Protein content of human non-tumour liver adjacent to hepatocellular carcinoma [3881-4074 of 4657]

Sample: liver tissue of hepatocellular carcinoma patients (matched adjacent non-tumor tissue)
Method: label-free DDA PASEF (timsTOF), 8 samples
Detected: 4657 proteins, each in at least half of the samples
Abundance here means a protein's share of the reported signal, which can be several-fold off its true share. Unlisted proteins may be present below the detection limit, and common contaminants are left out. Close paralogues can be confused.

GUK1 [Q16774]: 4.5 ppm, found in 5 of 8; FCGR2B [P31994]: 4.5 ppm, found in 6 of 8; TBCD [Q9BTW9]: 4.5 ppm; PWP1 [Q13610]: 4.5 ppm, found in 6 of 8; TNPO2 [O14787]: 4.4 ppm, found in 7 of 8; CNOT7 [Q9UIV1]: 4.4 ppm; IGKV1D-39 [P04432]: 4.4 ppm, found in 7 of 8; CEACAM1 [P13688]: 4.4 ppm; MAP3K20 [Q9NYL2]: 4.4 ppm; NCKIPSD [Q9NZQ3]: 4.4 ppm; NUBP2 [Q9Y5Y2]: 4.4 ppm, found in 6 of 8; HEXIM1 [O94992]: 4.4 ppm, found in 7 of 8; PAAF1 [Q9BRP4]: 4.4 ppm, found in 7 of 8.
TXNDC9 [O14530]: 4.4 ppm, found in 7 of 8; SPAG7 [O75391]: 4.4 ppm; YTHDF2 [Q9Y5A9]: 4.4 ppm; HLA-F [P30511]: 4.4 ppm, found in 5 of 8; CCNY [Q8ND76]: 4.4 ppm, found in 7 of 8; APOL1 [O14791]: 4.4 ppm, found in 7 of 8; MRPS5 [P82675]: 4.4 ppm, found in 6 of 8; DMTN [Q08495]: 4.3 ppm, found in 6 of 8; PPIH [O43447]: 4.3 ppm, found in 7 of 8; EXOSC8 [Q96B26]: 4.3 ppm; TIMP1 [P01033]: 4.3 ppm; SLC9A9 [Q8IVB4]: 4.3 ppm, found in 7 of 8; UNC93B1 [Q9H1C4]: 4.3 ppm, found in 7 of 8.
NXF1 [Q9UBU9]: 4.3 ppm; SMARCE1 [Q969G3]: 4.3 ppm; IGFBP2 [P18065]: 4.3 ppm, found in 6 of 8; RAB4B [P61018]: 4.3 ppm, found in 7 of 8; ZNRF2 [Q8NHG8]: 4.3 ppm, found in 6 of 8; XPO4 [Q9C0E2]: 4.3 ppm, found in 6 of 8; CRELD2 [Q6UXH1]: 4.3 ppm, found in 7 of 8; NUDCD3 [Q8IVD9]: 4.3 ppm, found in 6 of 8; CYP39A1 [Q9NYL5]: 4.3 ppm, found in 7 of 8; ATE1 [O95260]: 4.3 ppm, found in 6 of 8; IQSEC1 [Q6DN90]: 4.3 ppm, found in 7 of 8; ATP6V1D [Q9Y5K8]: 4.2 ppm, found in 7 of 8; SLC12A2 [P55011]: 4.2 ppm, found in 6 of 8.
TSPAN8 [P19075]: 4.2 ppm, found in 4 of 8; DBR1 [Q9UK59]: 4.2 ppm, found in 7 of 8; NCF1B [A6NI72]: 4.2 ppm, found in 7 of 8; H1-10 [Q92522]: 4.2 ppm, found in 4 of 8; SORL1 [Q92673]: 4.2 ppm, found in 7 of 8; RETREG2 [Q8NC44]: 4.2 ppm; ALG3 [Q92685]: 4.2 ppm; FGL2 [Q14314]: 4.2 ppm, found in 7 of 8; QPCTL [Q9NXS2]: 4.2 ppm, found in 7 of 8; WFS1 [O76024]: 4.2 ppm, found in 7 of 8; UQCC2 [Q9BRT2]: 4.2 ppm, found in 7 of 8; C1orf50 [Q9BV19]: 4.2 ppm, found in 6 of 8; DNAJC1 [Q96KC8]: 4.2 ppm.
SCAMP4 [Q969E2]: 4.2 ppm, found in 5 of 8; DICER1 [Q9UPY3]: 4.2 ppm, found in 5 of 8; FARS2 [O95363]: 4.2 ppm, found in 5 of 8; MCU [Q8NE86]: 4.1 ppm, found in 6 of 8; NDUFAF5 [Q5TEU4]: 4.1 ppm, found in 6 of 8; FOXRED1 [Q96CU9]: 4.1 ppm, found in 6 of 8; MOCOS [Q96EN8]: 4.1 ppm, found in 6 of 8; IWS1 [Q96ST2]: 4.1 ppm, found in 6 of 8; MRPL22 [Q9NWU5]: 4.1 ppm, found in 6 of 8; RAB24 [Q969Q5]: 4.1 ppm, found in 6 of 8; RETN [Q9HD89]: 4.1 ppm, found in 4 of 8; DMAC1 [Q96GE9]: 4.1 ppm, found in 4 of 8; TXNL4A [P83876]: 4.1 ppm, found in 6 of 8.
NUDT19 [A8MXV4]: 4.1 ppm, found in 7 of 8; RAB33B [Q9H082]: 4.1 ppm, found in 6 of 8; UBE2G2 [P60604]: 4.1 ppm, found in 5 of 8; IL18 [Q14116]: 4 ppm, found in 6 of 8; LAMA2 [P24043]: 4 ppm, found in 7 of 8; ANKHD1 [Q8IWZ3]: 4 ppm, found in 5 of 8; NFASC [O94856]: 4 ppm, found in 4 of 8; SASH3 [O75995]: 4 ppm, found in 7 of 8; TANGO2 [Q6ICL3]: 4 ppm, found in 5 of 8; PAPOLA [P51003]: 4 ppm, found in 6 of 8; CNOT9 [Q92600]: 4 ppm, found in 7 of 8; NOC2L [Q9Y3T9]: 4 ppm, found in 7 of 8; MRPL27 [Q9P0M9]: 4 ppm.
CHERP [Q8IWX8]: 4 ppm, found in 7 of 8; BAG5 [Q9UL15]: 4 ppm, found in 6 of 8; NUDT3 [O95989]: 4 ppm, found in 6 of 8; CHM [P24386]: 4 ppm, found in 6 of 8; SCGN [O76038]: 4 ppm, found in 4 of 8; TIMM22 [Q9Y584]: 4 ppm; IPO11 [Q9UI26]: 4 ppm, found in 6 of 8; DOCK8 [Q8NF50]: 3.9 ppm, found in 7 of 8; CCZ1 [P86791]: 3.9 ppm; SH2D4A [Q9H788]: 3.9 ppm, found in 6 of 8; HELZ2 [Q9BYK8]: 3.9 ppm, found in 5 of 8; NEDD4 [P46934]: 3.9 ppm, found in 7 of 8; LTBP2 [Q14767]: 3.9 ppm, found in 4 of 8.
HSPA14 [Q0VDF9]: 3.9 ppm; SIGLEC9 [Q9Y336]: 3.9 ppm, found in 7 of 8; FAM98C [Q17RN3]: 3.9 ppm, found in 7 of 8; CDH13 [P55290]: 3.9 ppm, found in 7 of 8; LPIN2 [Q92539]: 3.9 ppm, found in 7 of 8; SGCB [Q16585]: 3.9 ppm, found in 6 of 8; MYO7A [Q13402]: 3.9 ppm, found in 7 of 8; PTPRA [P18433]: 3.9 ppm, found in 7 of 8; YES1 [P07947]: 3.9 ppm, found in 7 of 8; PDCL3 [Q9H2J4]: 3.8 ppm, found in 7 of 8; CHPT1 [Q8WUD6]: 3.8 ppm, found in 7 of 8; POLR2A [P24928]: 3.8 ppm, found in 6 of 8; NAA25 [Q14CX7]: 3.8 ppm.
PGM2L1 [Q6PCE3]: 3.8 ppm; TNFAIP8 [O95379]: 3.8 ppm, found in 5 of 8; SMARCD2 [Q92925]: 3.8 ppm, found in 7 of 8; FAM177A1 [Q8N128]: 3.8 ppm, found in 6 of 8; EXOSC4 [Q9NPD3]: 3.8 ppm, found in 6 of 8; PPWD1 [Q96BP3]: 3.8 ppm; OXCT1 [P55809]: 3.8 ppm, found in 7 of 8; PPP4R2 [Q9NY27]: 3.8 ppm, found in 7 of 8; EIF2D [P41214]: 3.8 ppm, found in 7 of 8; HAT1 [O14929]: 3.8 ppm, found in 7 of 8; PIGS [Q96S52]: 3.7 ppm, found in 7 of 8; ATP2B2 [Q01814]: 3.7 ppm, found in 7 of 8; PSMG2 [Q969U7]: 3.7 ppm, found in 5 of 8.
TMEM222 [Q9H0R3]: 3.7 ppm, found in 4 of 8; TBC1D2B [Q9UPU7]: 3.7 ppm, found in 7 of 8; YAP1 [P46937]: 3.7 ppm, found in 7 of 8; SNX7 [Q9UNH6]: 3.7 ppm; BAD [Q92934]: 3.7 ppm, found in 7 of 8; ESRP2 [Q9H6T0]: 3.7 ppm, found in 5 of 8; HARS2 [P49590]: 3.7 ppm, found in 7 of 8; PLA2G15 [Q8NCC3]: 3.7 ppm, found in 7 of 8; COA6 [Q5JTJ3]: 3.7 ppm, found in 4 of 8; PEX6 [Q13608]: 3.7 ppm, found in 7 of 8; HSPA13 [P48723]: 3.7 ppm; MYO1G [B0I1T2]: 3.7 ppm, found in 6 of 8; ITGA2B [P08514]: 3.7 ppm, found in 7 of 8.
ANTXR2 [P58335]: 3.7 ppm; MAP4K4 [O95819]: 3.7 ppm; DDX39A [O00148]: 3.7 ppm, found in 4 of 8; ATP2A3 [Q93084]: 3.7 ppm, found in 6 of 8; BAIAP2L1 [Q9UHR4]: 3.7 ppm, found in 6 of 8; MRPL21 [Q7Z2W9]: 3.6 ppm, found in 6 of 8; CYP1A1 [P04798]: 3.6 ppm, found in 6 of 8; NCOA2 [Q15596]: 3.6 ppm, found in 5 of 8; GZMK [P49863]: 3.6 ppm; MRPL24 [Q96A35]: 3.6 ppm, found in 7 of 8; AQP11 [Q8NBQ7]: 3.6 ppm, found in 5 of 8; DNAJB4 [Q9UDY4]: 3.6 ppm, found in 6 of 8; RNMT [O43148]: 3.6 ppm.
RALGAPB [Q86X10]: 3.6 ppm, found in 6 of 8; TBC1D23 [Q9NUY8]: 3.6 ppm, found in 5 of 8; EIF4E2 [O60573]: 3.6 ppm; MRPS2 [Q9Y399]: 3.6 ppm, found in 7 of 8; SIL1 [Q9H173]: 3.6 ppm; GCC2 [Q8IWJ2]: 3.6 ppm, found in 5 of 8; STAM2 [O75886]: 3.6 ppm, found in 6 of 8; PPFIBP1 [Q86W92]: 3.6 ppm; DYNLT1 [P63172]: 3.6 ppm, found in 5 of 8; TBCEL [Q5QJ74]: 3.6 ppm, found in 5 of 8; SMYD5 [Q6GMV2]: 3.6 ppm; TEX10 [Q9NXF1]: 3.6 ppm, found in 6 of 8; DDB2 [Q92466]: 3.6 ppm, found in 6 of 8.
DTNBP1 [Q96EV8]: 3.6 ppm, found in 7 of 8; TBC1D5 [Q92609]: 3.6 ppm; TFIP11 [Q9UBB9]: 3.6 ppm, found in 7 of 8; PGPEP1 [Q9NXJ5]: 3.5 ppm, found in 6 of 8; ABCD4 [O14678]: 3.5 ppm, found in 7 of 8; RBM10 [P98175]: 3.5 ppm, found in 6 of 8; DHX38 [Q92620]: 3.5 ppm, found in 7 of 8; COG1 [Q8WTW3]: 3.5 ppm, found in 6 of 8; RBM22 [Q9NW64]: 3.5 ppm, found in 7 of 8; MRPL41 [Q8IXM3]: 3.5 ppm; IGKV1-5 [P01602]: 3.5 ppm, found in 6 of 8; PCOLCE [Q15113]: 3.5 ppm, found in 5 of 8; PSMG1 [O95456]: 3.5 ppm, found in 7 of 8.
PEX1 [O43933]: 3.5 ppm, found in 7 of 8; OXLD1 [Q5BKU9]: 3.5 ppm; BTF3 [P20290]: 3.5 ppm, found in 4 of 8; PRKAB1 [Q9Y478]: 3.5 ppm, found in 6 of 8; PPP1CC [P36873]: 3.5 ppm, found in 5 of 8; PCM1 [Q15154]: 3.5 ppm, found in 6 of 8; CPNE8 [Q86YQ8]: 3.5 ppm, found in 5 of 8; UBXN7 [O94888]: 3.5 ppm, found in 6 of 8; MLF2 [Q15773]: 3.4 ppm, found in 6 of 8; CDNF [Q49AH0]: 3.4 ppm, found in 6 of 8; MRPL15 [Q9P015]: 3.4 ppm, found in 6 of 8; F8A1 [P23610]: 3.4 ppm, found in 6 of 8; UNG [P13051]: 3.4 ppm, found in 6 of 8.
PLCG1 [P19174]: 3.4 ppm, found in 6 of 8; ABCF2 [Q9UG63]: 3.4 ppm, found in 7 of 8; LARP4 [Q71RC2]: 3.4 ppm, found in 7 of 8; PLCXD3 [Q63HM9]: 3.4 ppm, found in 5 of 8; THOC6 [Q86W42]: 3.4 ppm, found in 6 of 8; NFIC [P08651]: 3.4 ppm, found in 6 of 8; PID1 [Q7Z2X4]: 3.4 ppm, found in 5 of 8; LRRC20 [Q8TCA0]: 3.4 ppm, found in 5 of 8; BOK [Q9UMX3]: 3.4 ppm, found in 7 of 8; SLFN5 [Q08AF3]: 3.4 ppm, found in 4 of 8; AKT1S1 [Q96B36]: 3.4 ppm, found in 6 of 8; MRPS18A [Q9NVS2]: 3.4 ppm, found in 6 of 8.